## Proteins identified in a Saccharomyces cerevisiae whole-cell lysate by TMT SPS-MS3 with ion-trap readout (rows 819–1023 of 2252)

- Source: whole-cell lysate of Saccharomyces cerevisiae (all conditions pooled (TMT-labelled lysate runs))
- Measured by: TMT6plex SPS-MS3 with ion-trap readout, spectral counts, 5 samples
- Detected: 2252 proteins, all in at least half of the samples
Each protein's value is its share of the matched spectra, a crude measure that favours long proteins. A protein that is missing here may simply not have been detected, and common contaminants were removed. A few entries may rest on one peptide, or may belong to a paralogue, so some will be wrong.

ARG7 (Arginine biosynthesis bifunctional protein ArgJ, mitochondrial): 360 ppm; OSH7 (Oxysterol-binding protein homolog 7): 360 ppm; SKP1 (Suppressor of kinetochore protein 1): 360 ppm; HEM15 (Ferrochelatase, mitochondrial): 360 ppm; YET1 (Endoplasmic reticulum transmembrane protein 1): 340 ppm; ERG5 (C-22 sterol desaturase ERG5): 340 ppm; ATP4 (ATP synthase subunit 4, mitochondrial): 340 ppm; RIM1 (Single-stranded DNA-binding protein RIM1, mitochondrial): 340 ppm; ADP1 (Probable ATP-dependent permease): 340 ppm; CDC10 (Cell division control protein 10): 340 ppm; YCK2 (Casein kinase I homolog 2): 340 ppm; RPN8 (26S proteasome regulatory subunit RPN8): 340 ppm; NUP57 (Nucleoporin NUP57): 340 ppm; RPN12 (26S proteasome regulatory subunit RPN12): 340 ppm; YOR283W (Broad-specificity phosphatase YOR283W): 340 ppm; RHO1 (GTP-binding protein RHO1): 340 ppm; OM45 (Mitochondrial outer membrane protein OM45): 340 ppm; ECM29 (Proteasome component ECM29): 340 ppm; SOL3 (6-phosphogluconolactonase 3): 340 ppm.
GCV3 (Glycine cleavage system H protein, mitochondrial): 340 ppm; YNL015W (PBI2 SGDID:S000004960, Chr XIV from 605385-605612, Verified ORF, "Cytosolic inhibitor of vacuolar proteinase B, required for efficient vacuole inheritance): 340 ppm; MDM38 (Mitochondrial distribution and morphology protein 38): 340 ppm; ARG1 (Argininosuccinate synthase): 340 ppm; SRP68 (Signal recognition particle subunit SRP68): 340 ppm; MDH3 (Malate dehydrogenase, peroxisomal): 340 ppm; NOP10 (H/ACA ribonucleoprotein complex subunit NOP10): 340 ppm; STE24 (CAAX prenyl protease 1): 340 ppm; NOT3 (General negative regulator of transcription subunit 3): 340 ppm; RPA49 (DNA-directed RNA polymerase I subunit RPA49): 340 ppm; PHO11/PHO12 (Acid phosphatase PHO11): 340 ppm; DID2 (Vacuolar protein-sorting-associated protein 46): 340 ppm; ISD11 (Protein ISD11): 340 ppm; CPR5 (Peptidyl-prolyl cis-trans isomerase D): 340 ppm; HRK1 (Serine/threonine-protein kinase HRK1): 340 ppm; AIM45 (Probable electron transfer flavoprotein subunit alpha, mitochondrial): 340 ppm; ETT1 (Enhancer of translation termination 1): 340 ppm; MKT1 (Post-transcriptional regulator MKT1): 340 ppm; KTR3 (Probable mannosyltransferase KTR3): 340 ppm.
WWM1 (WW domain-containing protein WWM1): 340 ppm; RFA2 (Replication factor A protein 2): 340 ppm; NET1 (Nucleolar protein NET1): 340 ppm; GUK1 (Guanylate kinase): 340 ppm; GDA1 (Guanosine-diphosphatase): 340 ppm; PHO86 (Inorganic phosphate transporter PHO86): 340 ppm; ERV25 (Endoplasmic reticulum vesicle protein 25): 340 ppm; MNP1 (Large ribosomal subunit protein bL12m): 340 ppm; YOL057W (Probable dipeptidyl peptidase 3): 340 ppm; IFA38 (Very-long-chain 3-oxoacyl-CoA reductase): 320 ppm; ENP1 (Essential nuclear protein 1): 320 ppm; PRS5 (Ribose-phosphate pyrophosphokinase 5): 320 ppm; PEX19 (Peroxisomal membrane protein import receptor PEX19): 320 ppm; YMR196W (Uncharacterized protein YMR196W): 320 ppm; PHO8 (Repressible alkaline phosphatase): 320 ppm; YPR148C (Uncharacterized protein YPR148C): 320 ppm; SPE3 (Spermidine synthase SPE3): 320 ppm; CET1 (mRNA-capping enzyme subunit beta): 320 ppm; CMP2 (Serine/threonine-protein phosphatase 2B catalytic subunit A2): 320 ppm.
SKI2 (Antiviral helicase SKI2): 320 ppm; LEO1 (RNA polymerase-associated protein LEO1): 320 ppm; YCP4 (Flavoprotein-like protein YCP4): 320 ppm; PTC2 (Protein phosphatase 2C homolog 2): 320 ppm; ERG27 (3-keto-steroid reductase ERG27): 320 ppm; ARI1 (NADPH-dependent aldehyde reductase ARI1): 320 ppm; ADE8 (Phosphoribosylglycinamide formyltransferase): 320 ppm; PAA1 (Polyamine N-acetyltransferase 1): 320 ppm; TIM13 (Mitochondrial import inner membrane translocase subunit TIM13): 320 ppm; PRE8 (Proteasome subunit alpha type-2): 320 ppm; TED1 (Protein TED1): 320 ppm; TAF5 (SAGA complex/transcription factor TFIID complex subunit TAF5): 320 ppm; CPR7 (Peptidyl-prolyl cis-trans isomerase CYP7): 320 ppm; NAB2 (Nuclear polyadenylated RNA-binding protein NAB2): 320 ppm; PUS1 (tRNA pseudouridine synthase 1): 320 ppm; EPS1 (ER-retained PMA1-suppressing protein 1): 320 ppm; BNA3 (Probable kynurenine--oxoglutarate transaminase BNA3): 320 ppm; RPB11 (DNA-directed RNA polymerase II subunit RPB11): 320 ppm; YHM2 (Citrate/oxoglutarate carrier protein): 320 ppm.
EUG1 (Protein disulfide-isomerase EUG1): 320 ppm; PAR32 (Protein PAR32): 320 ppm; ERG4 (Delta(24(24(1)))-sterol reductase ERG4): 320 ppm; CDC55 (Protein phosphatase PP2A regulatory subunit B): 320 ppm; VTC1 (Vacuolar transporter chaperone complex subunit 1): 320 ppm; COY1 (Protein CASP): 320 ppm; PAF1 (RNA polymerase II-associated protein 1): 320 ppm; SCS7 (Ceramide very long chain fatty acid hydroxylase SCS7): 320 ppm; CKA1 (Casein kinase II subunit alpha): 320 ppm; GIM3 (Prefoldin subunit 4): 320 ppm; AIM17 (Probable oxidoreductase AIM17): 320 ppm; INM1 (Inositol monophosphatase 1): 320 ppm; LHP1 (La protein homolog): 320 ppm; BNA6 (Nicotinate-nucleotide pyrophosphorylase [carboxylating]): 320 ppm; RFC2 (Replication factor C subunit 2): 300 ppm; YCK1 (Casein kinase I homolog 1): 300 ppm; RPL8B (Large ribosomal subunit protein eL8B): 300 ppm; ARC35 (Actin-related protein 2/3 complex subunit 2): 300 ppm; EMC2 (ER membrane protein complex subunit 2): 300 ppm.
HMF1 (Protein HMF1): 300 ppm; DPL1 (Sphingosine-1-phosphate lyase): 300 ppm; HCH1 (Hsp90 co-chaperone HCH1): 300 ppm; YOP1 (Protein YOP1): 300 ppm; NUP188 (Nucleoporin NUP188): 300 ppm; NUP145 (Nucleoporin NUP145): 300 ppm; RTS1 (Serine/threonine-protein phosphatase 2A 56 kDa regulatory subunit delta isoform): 300 ppm; PWP1 (Periodic tryptophan protein 1): 300 ppm; SSP120 (Protein SSP120): 300 ppm; BDF1 (Bromodomain-containing factor 1): 300 ppm; NUP159 (Nucleoporin NUP159): 300 ppm; LCB2 (Serine palmitoyltransferase 2): 300 ppm; SMT3 (Ubiquitin-like protein SMT3): 300 ppm; TOM20 (Mitochondrial import receptor subunit TOM20): 300 ppm; MDG1 (Signal transduction protein MDG1): 300 ppm; YFR006W (Uncharacterized peptidase YFR006W): 300 ppm; ARE2 (Sterol O-acyltransferase 2): 300 ppm; SOD2 (Superoxide dismutase [Mn], mitochondrial): 300 ppm; YGL082W (Uncharacterized protein YGL082W): 300 ppm.
SNF1 (Carbon catabolite-derepressing protein kinase): 300 ppm; PSG1 (PMA1 stabilization in the Golgi protein 1): 300 ppm; NOG2 (Nucleolar GTP-binding protein 2): 300 ppm; CHS5 (Chitin biosynthesis protein CHS5): 300 ppm; HOG1 (Mitogen-activated protein kinase HOG1): 300 ppm; YLR413W (Cell membrane protein YLR413W): 300 ppm; MCR1 (NADH-cytochrome b5 reductase 2): 300 ppm; TFG1 (Transcription initiation factor IIF subunit alpha): 300 ppm; YGP1 (Protein YGP1): 300 ppm; MNN5 (Alpha-1,2-mannosyltransferase MNN5): 300 ppm; DRS1 (ATP-dependent RNA helicase DRS1): 300 ppm; TMA64 (Translation machinery-associated protein 64): 300 ppm; TIM10 (Mitochondrial import inner membrane translocase subunit TIM10): 300 ppm; PDX3 (Pyridoxamine 5'-phosphate oxidase): 300 ppm; PUS4 (tRNA pseudouridine synthase 4): 300 ppm; HRI1 (Protein HRI1): 300 ppm; YSA1 (ADP-ribose pyrophosphatase): 300 ppm; RDL2 (Thiosulfate sulfurtransferase RDL2, mitochondrial): 290 ppm; YPT7 (Ypt/Rab-type GTPase YPT7): 290 ppm.
CCR4 (CCR4-Not complex 3'-5'-exoribonuclease subunit Ccr4): 290 ppm; ARO3 (Phospho-2-dehydro-3-deoxyheptonate aldolase, phenylalanine-inhibited): 290 ppm; SLY1 (Protein SLY1): 290 ppm; AAH1 (Adenine deaminase): 290 ppm; SFH5 (Phosphatidylinositol transfer protein SFH5): 290 ppm; KTR4 (Probable mannosyltransferase KTR4): 290 ppm; GPP2 (Glycerol-1-phosphate phosphohydrolase 2): 290 ppm; CWH43 (Protein CWH43): 290 ppm; MRS6 (Rab proteins geranylgeranyltransferase component A): 290 ppm; UBC1 (Ubiquitin-conjugating enzyme E2 1): 290 ppm; EMC4 (ER membrane protein complex subunit 4): 290 ppm; EMW1 (Essential for maintenance of the cell wall protein 1): 290 ppm; NOP6 (Nucleolar protein 6): 290 ppm; TOH1 (Probable circularly permuted 1,3-beta-glucanase YJL171C): 280 ppm; PAM16 (Mitochondrial import inner membrane translocase subunit TIM16): 280 ppm; TDA10 (Probable ATP-dependent kinase TDA10): 280 ppm; NHP6A (Non-histone chromosomal protein 6A): 280 ppm; SRP40 (Suppressor protein SRP40): 280 ppm; ERG3 (Delta(7)-sterol 5(6)-desaturase ERG3): 280 ppm.
DSK2 (Ubiquitin domain-containing protein DSK2): 280 ppm; YKL069W (Free methionine-R-sulfoxide reductase): 280 ppm; GNP1 (High-affinity glutamine permease): 280 ppm; NBR9 (Endonuclease NBR9): 280 ppm; FAP7 (Adenylate kinase isoenzyme 6 homolog FAP7): 280 ppm; MRP1 (Small ribosomal subunit protein mS43): 280 ppm; RDI1 (Rho GDP-dissociation inhibitor): 280 ppm; PLP2 (Phosducin-like protein 2): 280 ppm; SNF7 (Vacuolar-sorting protein SNF7): 280 ppm; MEF1 (Elongation factor G, mitochondrial): 280 ppm; ELP3 (Elongator complex protein 3): 270 ppm; RBG1 (Ribosome-interacting GTPase 1): 270 ppm; YKE2 (Prefoldin subunit 6): 270 ppm; RPP2A (Large ribosomal subunit protein P2A): 270 ppm; GRX3 (Monothiol glutaredoxin-3): 270 ppm; EMP70 (Transmembrane 9 superfamily member 1): 270 ppm; RPS1B (Small ribosomal subunit protein eS1B): 270 ppm; NUP60 (Nucleoporin NUP60): 270 ppm; THO1 (Protein THO1): 270 ppm.
RPA135 (DNA-directed RNA polymerase I subunit RPA135): 270 ppm; OST3 (Dolichyl-diphosphooligosaccharide--protein glycosyltransferase subunit 3): 270 ppm; RPS27B/RPS27A (Small ribosomal subunit protein eS27B): 270 ppm; MDH2 (Malate dehydrogenase, cytoplasmic): 270 ppm; BZZ1 (Protein BZZ1): 270 ppm; DIP2 (U3 small nucleolar RNA-associated protein 12): 270 ppm; RPS7B (Small ribosomal subunit protein eS7B): 270 ppm; DAP2 (Dipeptidyl aminopeptidase B): 270 ppm; TRM8 (tRNA (guanine-N(7)-)-methyltransferase): 270 ppm; PTK2 (Serine/threonine-protein kinase PTK2/STK2): 270 ppm; CIC1 (Proteasome-interacting protein CIC1): 270 ppm; MPD2 (Protein disulfide isomerase MPD2): 270 ppm; GLO1 (Glyoxalase I): 270 ppm; ENT1 (Epsin-1): 270 ppm; SCJ1 (DnaJ-related protein SCJ1): 270 ppm; FRE1 (Ferric/cupric reductase transmembrane component 1): 270 ppm; ESS1 (Peptidyl-prolyl cis-trans isomerase ESS1): 270 ppm; HRR25 (Casein kinase I homolog HRR25): 270 ppm; CHD1 (Chromo domain-containing protein 1): 270 ppm.
CAB2 (Phosphopantothenate--cysteine ligase CAB2): 270 ppm; ERP1 (Protein ERP1): 270 ppm; NFU1 (NifU-like protein, mitochondrial): 270 ppm; DDP1 (Diphosphoinositol polyphosphate phosphohydrolase DDP1): 270 ppm; PMU1 (Probable phosphoglycerate mutase PMU1): 270 ppm; YRB2 (Ran-specific GTPase-activating protein 2): 270 ppm; YPL225W (Protein PBDC1 homolog): 270 ppm; MET22 (3'(2'),5'-bisphosphate nucleotidase): 270 ppm; YKL033W-A (Probable pseudouridine-5'-phosphatase YKL033W-A): 270 ppm; RER1 (Protein RER1): 270 ppm; YIL108W (Putative zinc metalloproteinase YIL108W): 270 ppm; CIR2 (Probable electron transfer flavoprotein-ubiquinone oxidoreductase, mitochondrial): 270 ppm; IRC24 (Benzil reductase ((S)-benzoin forming) IRC24): 270 ppm; MNN11 (Probable alpha-1,6-mannosyltransferase MNN11): 270 ppm; IMH1 (Golgin IMH1): 250 ppm.